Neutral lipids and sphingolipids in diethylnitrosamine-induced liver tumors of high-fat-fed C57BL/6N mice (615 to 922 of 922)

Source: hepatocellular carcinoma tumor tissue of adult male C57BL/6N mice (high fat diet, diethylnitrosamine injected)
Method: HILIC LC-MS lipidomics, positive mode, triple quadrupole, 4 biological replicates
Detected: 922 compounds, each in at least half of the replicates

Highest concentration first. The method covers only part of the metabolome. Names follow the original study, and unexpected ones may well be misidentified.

rank	molecule	detected_in
615	DG 16:1_20:2	2/4
616	TG 22:5_42:5	4/4
617	TG 20:5_40:8	4/4
618	TG 18:0_44:8	4/4
619	DG 20:2_20:5	2/4
620	TG 18:3_40:2	4/4
621	TG 18:3_38:7	4/4
622	TG 16:1_44:11	4/4
623	Cer 18:1;O2/16:2	4/4
624	DG 20:1_22:0	3/4
625	TG 18:1_44:4	4/4
626	DG 20:0_20:2	3/4
627	TG 16:1_42:9	4/4
628	TG 22:6_40:9	4/4
629	TG 20:4_42:4	4/4
630	TG 18:0_40:10	4/4
631	TG 18:0_42:4	4/4
632	TG 18:2_44:12	4/4
633	TG 20:5_40:3	4/4
634	HexCer 18:1;O2/18:0	4/4
635	TG 22:6_44:7	4/4
636	DG 20:2_22:6	2/4
637	TG 20:3_42:9	4/4
638	TG 20:2_38:8	4/4
639	TG 16:1_44:12	4/4
640	TG 22:5_36:6	4/4
641	TG 20:4_44:9	4/4
642	DG 20:3_20:3	3/4
643	TG 22:6_42:4	4/4
644	TG 20:5_32:2	4/4
645	TG 22:5_42:8	4/4
646	TG 16:1_40:10	4/4
647	TG 20:5_38:7	4/4
648	TG 20:4_44:6	4/4
649	TG 20:2_36:6	4/4
650	TG 22:2_40:6	4/4
651	TG 20:2_42:5	4/4
652	TG 22:5_40:2	4/4
653	TG 20:2_40:3	4/4
654	TG 22:4_42:8	4/4
655	DG 20:1_20:1	3/4
656	TG 20:3_36:6	4/4
657	TG 22:2_38:2	4/4
658	TG 22:5_42:10	4/4
659	TG 18:0_42:11	4/4
660	MG 22:6	4/4
661	TG 22:6_40:10	4/4
662	Cer 18:1;O2/18:2	4/4
663	MG 20:4	4/4
664	TG 16:0_44:4	4/4
665	TG 22:4_38:8	4/4
666	TG 44:11_22:6	4/4
667	HexCer 18:1;O2/22:1	4/4
668	TG 20:3_42:10	4/4
669	TG 20:5_36:5	4/4
670	TG 22:4_34:4	4/4
671	TG 22:6_44:6	4/4
672	TG 18:3_42:5	4/4
673	TG 22:2_36:6	4/4
674	TG 22:5_38:8	4/4
675	TG 20:4_44:11	4/4
676	TG 20:4_40:9	4/4
677	TG 22:5_42:9	4/4
678	DG 20:3_22:4	2/4
679	DG 16:1_22:1	2/4
680	Cer 18:0;O2/16:0	4/4
681	TG 18:0_44:6	4/4
682	TG 22:6_44:8	4/4
683	DG 20:1_22:2	2/4
684	TG 16:1_44:10	4/4
685	HexCer 18:1;O2/20:0	4/4
686	TG 18:2_42:11	4/4
687	TG 20:4_44:7	4/4
688	TG 22:5_40:3	4/4
689	DG 20:2_22:2	3/4
690	TG 22:4_40:3	4/4
691	TG 20:3_44:10	4/4
692	TG 18:3_38:8	4/4
693	TG 22:2_36:5	4/4
694	Cer 18:0;O2/22:0	4/4
695	TG 16:1_44:6	4/4
696	MG 20:3	4/4
697	DG 18:3_20:1	2/4
698	TG 22:4_42:10	3/4
699	TG 20:5_40:2	4/4
700	TG 20:5_34:4	4/4
701	Cer 18:0;O2/24:0	4/4
702	TG 20:5_42:7	4/4
703	TG 18:3_36:0	3/4
704	HexCer 18:1;O2/20:2	4/4
705	TG 20:2_42:8	4/4
706	TG 16:1_44:8	4/4
707	TG 22:2_40:5	4/4
708	TG 16:1_42:4	4/4
709	MG 18:2	4/4
710	TG 22:2_38:7	4/4
711	DG 20:3_22:0	2/4
712	TG 20:4_44:8	4/4
713	Cer 18:1;O2/16:1	4/4
714	MG 16:0	4/4
715	MG 22:5	4/4
716	TG 20:5_40:9	4/4
717	SM 18:1;O2/16:1	4/4
718	MG 20:5	3/4
719	TG 22:2_40:7	4/4
720	TG 16:1_44:9	4/4
721	TG 20:5_42:6	4/4
722	TG 16:1_44:7	4/4
723	TG 22:5_40:9	4/4
724	TG 20:4_42:11	4/4
725	TG 22:4_42:5	4/4
726	TG 22:4_40:2	4/4
727	TG 20:2_42:9	4/4
728	DG 18:3_22:0	2/4
729	TG 18:3_42:8	4/4
730	TG 20:4_40:10	3/4
731	TG 22:4_42:9	4/4
732	TG 20:5_42:5	4/4
733	Cer 18:1;O2/18:1	4/4
734	MG 18:3	3/4
735	MG 22:4	4/4
736	TG 44:11_22:5	4/4
737	TG 22:4_36:6	4/4
738	TG 18:3_40:10	4/4
739	DG 18:2_22:2	2/4
740	TG 44:12_22:5	4/4
741	MG 22:0	4/4
742	Cer 18:1;O2/20:1	4/4
743	MG 14:0	4/4
744	DG 20:4_22:2	2/4
745	TG 16:1_42:11	4/4
746	Cer 18:0;O2/18:0	4/4
747	TG 18:3_42:9	4/4
748	TG 22:6_42:11	4/4
749	TG 20:5_42:10	4/4
750	TG 20:2_40:9	4/4
751	TG 20:3_44:6	4/4
752	TG 20:5_42:8	4/4
753	HexCer 18:1;O2/22:3	4/4
754	SM 18:1;O2/18:1	4/4
755	TG 20:3_44:12	4/4
756	TG 22:5_44:9	4/4
757	MG 22:1	4/4
758	TG 18:2_44:4	4/4
759	TG 18:3_42:4	4/4
760	MG 16:1	4/4
761	TG 18:3_36:6	4/4
762	DG 20:3_22:5	2/4
763	TG 22:5_44:7	4/4
764	TG 20:3_40:10	4/4
765	TG 20:3_44:7	4/4
766	TG 20:3_42:4	4/4
767	TG 20:2_42:10	4/4
768	TG 22:5_44:8	4/4
769	TG 20:5_38:8	4/4
770	TG 20:3_44:8	4/4
771	TG 20:3_44:9	4/4
772	TG 22:4_36:0	3/4
773	Cer 18:1;O2/26:0	4/4
774	TG 20:5_44:12	4/4
775	TG 22:2_40:2	4/4
776	TG 20:2_44:9	4/4
777	TG 22:5_42:4	4/4
778	TG 20:2_44:6	4/4
779	TG 20:3_42:11	4/4
780	TG 20:5_40:10	4/4
781	LacCer 18:1;O2/16:0	4/4
782	TG 18:3_40:9	4/4
783	TG 20:3_44:11	4/4
784	SM 18:1;O2/20:1	4/4
785	TG 22:2_40:8	4/4
786	TG 22:4_40:9	4/4
787	TG 22:5_44:6	3/4
788	TG 22:4_44:8	4/4
789	HexCer 18:1;O2/16:2	4/4
790	TG 20:5_42:9	4/4
791	DG 22:4_22:5	2/4
792	TG 20:5_36:6	4/4
793	TG 18:3_44:6	4/4
794	TG 22:2_40:4	4/4
795	TG 20:5_42:4	4/4
796	TG 22:2_42:7	4/4
797	TG 22:5_42:11	4/4
798	TG 20:5_44:10	4/4
799	TG 18:3_44:11	4/4
800	TG 20:5_44:9	4/4
801	TG 22:4_40:10	4/4
802	TG 18:3_42:10	4/4
803	HexCer 18:1;O2/18:2	4/4
804	MG 14:1	2/4
805	TG 20:2_44:7	4/4
806	TG 22:4_44:12	2/4
807	TG 20:2_42:4	4/4
808	TG 20:4_44:4	4/4
809	TG 22:4_44:11	4/4
810	MG 22:2	3/4
811	TG 20:5_44:7	4/4
812	Cer 18:1;O2/26:1	4/4
813	DG 22:2_22:2	2/4
814	TG 22:4_44:7	4/4
815	TG 20:2_44:8	4/4
816	SM 18:1;O2/14:0	4/4
817	Cer 18:1;O2/20:3	4/4
818	TG 18:0_44:4	3/4
819	TG 22:5_44:10	3/4
820	TG 18:3_44:7	3/4
821	TG 18:3_44:10	4/4
822	TG 20:3_44:4	4/4
823	TG 22:4_44:9	4/4
824	TG 20:2_44:11	4/4
825	TG 22:2_38:8	4/4
826	TG 18:3_44:8	4/4
827	TG 20:5_44:8	4/4
828	TG 22:6_44:4	4/4
829	Cer 18:0;O2/22:2	4/4
830	TG 22:4_44:6	4/4
831	Cer 18:0;O2/20:0	4/4
832	TG 22:4_42:11	3/4
833	TG 20:5_36:0	2/4
834	Cer 18:1;O2/18:3	4/4
835	TG 20:2_42:11	3/4
836	TG 20:5_44:4	3/4
837	TG 18:3_44:12	3/4
838	SM 18:1;O2/26:1	4/4
839	TG 18:3_42:11	3/4
840	TG 22:5_40:10	4/4
841	Cer 18:0;O2/20:5	4/4
842	TG 22:4_44:10	2/4
843	Cer 18:0;O2/20:4	4/4
844	Cer 18:0;O2/22:5	4/4
845	TG 22:2_42:5	3/4
846	TG 22:2_42:8	4/4
847	HexCer 18:1;O2/20:1	4/4
848	Cer 18:0;O2/22:1	4/4
849	LacCer 18:1;O2/16:1	4/4
850	TG 20:5_42:11	2/4
851	TG 20:2_44:12	2/4
852	TG 22:5_44:4	3/4
853	Cer 18:0;O2/22:6	4/4
854	TG 22:2_40:3	3/4
855	TG 22:4_42:4	2/4
856	TG 22:2_44:6	3/4
857	TG 22:4_44:4	4/4
858	LacCer 18:1;O2/22:0	4/4
859	TG 20:2_40:10	2/4
860	TG 22:2_42:4	3/4
861	Cer 18:0;O2/26:0	4/4
862	TG 20:5_44:6	3/4
863	TG 22:2_44:12	2/4
864	Cer 18:0;O2/22:3	4/4
865	TG 22:2_44:4	3/4
866	TG 18:3_44:4	2/4
867	LacCer 18:1;O2/20:0	4/4
868	Cer 18:0;O2/22:4	4/4
869	TG 18:3_44:9	2/4
870	HexCer 18:1;O2/18:1	4/4
871	TG 22:2_42:9	2/4
872	LacCer 18:1;O2/18:0	4/4
873	HexCer 18:1;O2/16:1	4/4
874	LacCer 18:1;O2/14:1	4/4
875	SM 18:1;O2/22:6	4/4
876	TG 22:2_44:10	3/4
877	SM 18:1;O2/26:0	4/4
878	Cer 18:1;O2/14:1	4/4
879	Cer 18:0;O2/26:1	4/4
880	Cer 18:0;O2/18:1	4/4
881	Cer 18:0;O2/14:0	4/4
882	LacCer 18:1;O2/22:1	4/4
883	SM 18:1;O2/18:2	4/4
884	HexCer 18:1;O2/20:4	4/4
885	LacCer 18:1;O2/20:2	4/4
886	Cer 18:0;O2/20:1	4/4
887	TG 22:2_36:0	2/4
888	LacCer 18:1;O2/14:0	3/4
889	LacCer 18:1;O2/20:3	4/4
890	TG 22:2_44:7	2/4
891	Cer 18:0;O2/20:2	3/4
892	SM 18:1;O2/20:5	4/4
893	LacCer 18:1;O2/16:2	4/4
894	LacCer 18:1;O2/22:4	4/4
895	HexCer 18:1;O2/18:3	4/4
896	LacCer 18:1;O2/22:2	4/4
897	HexCer 18:1;O2/14:0	4/4
898	SM 18:1;O2/18:3	4/4
899	LacCer 18:1;O2/20:5	4/4
900	SM 18:1;O2/22:3	4/4
901	LacCer 18:1;O2/22:5	3/4
902	HexCer 18:1;O2/22:4	4/4
903	LacCer 18:1;O2/18:3	4/4
904	LacCer 18:1;O2/18:2	4/4
905	LacCer 18:1;O2/20:1	4/4
906	HexCer 18:1;O2/22:5	4/4
907	HexCer 18:1;O2/22:6	4/4
908	SM 18:1;O2/16:2	4/4
909	Cer 18:0;O2/18:2	3/4
910	LacCer 18:1;O2/22:3	2/4
911	HexCer 18:1;O2/20:5	4/4
912	Cer 18:0;O2/20:3	3/4
913	SM 18:1;O2/14:1	3/4
914	LacCer 18:1;O2/18:1	2/4
915	LacCer 18:1;O2/22:6	2/4
916	Cer 18:0;O2/18:3	2/4
917	SM 18:1;O2/22:5	4/4
918	HexCer 18:1;O2/20:3	4/4
919	LacCer 18:1;O2/20:4	2/4
920	SM 18:1;O2/20:2	2/4
921	HexCer 18:1;O2/14:1	4/4
922	SM 18:1;O2/20:4	2/4